# Gallus gallus RPP38 – Ribosomal_L7Ae domain-containing protein

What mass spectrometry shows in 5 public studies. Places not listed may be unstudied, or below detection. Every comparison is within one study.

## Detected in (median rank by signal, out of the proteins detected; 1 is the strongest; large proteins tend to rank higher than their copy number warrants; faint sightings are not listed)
* DT40 cells: rank 2500 of 5100 (2 studies, 2300 to 2700)
* bursa of Fabricius (Gallus gallus with Reticuloendotheliosis virus): rank 3100 of 5600 (1 study)
* midbrain: rank 3700 of 5800 (1 study)
* chondrogenic micromass culture: rank 3900 of 5900 (1 study)

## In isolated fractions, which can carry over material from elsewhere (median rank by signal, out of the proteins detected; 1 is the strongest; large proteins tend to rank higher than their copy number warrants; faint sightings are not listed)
* DT40 cells, chromatin: rank 1100 of 4200 (1 study)

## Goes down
* chondrogenic micromass cultures from chicken embryonic limb bud chondroprogenitor cells | day 15 vs day 1 of chondrogenic culture | 1.9× (n=3)
* chondrogenic micromass cultures from chicken embryonic limb bud chondroprogenitor cells | day 6 vs day 1 of chondrogenic culture | 1.9× (n=3)